**Os07g0122400 (Os07g0122400 protein) in Oryza sativa [Q6Z4S6]**

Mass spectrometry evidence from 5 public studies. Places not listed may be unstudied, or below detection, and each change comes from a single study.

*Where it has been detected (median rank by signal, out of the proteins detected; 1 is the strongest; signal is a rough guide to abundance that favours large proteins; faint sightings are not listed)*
* seedling: rank 1700 of 4200 (1 study)
* leaf: rank 3000 of 7500 (3 studies, 2300 to 3800)
* shoot: rank 2400 of 4300 (1 study)
* shoot (Oryza sativa with Rhizoctonia solani): rank 2400 of 4300 (1 study)

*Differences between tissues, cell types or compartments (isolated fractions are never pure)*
* Oryza sativa; seed vs leaf: 2.3-fold lower (n=3)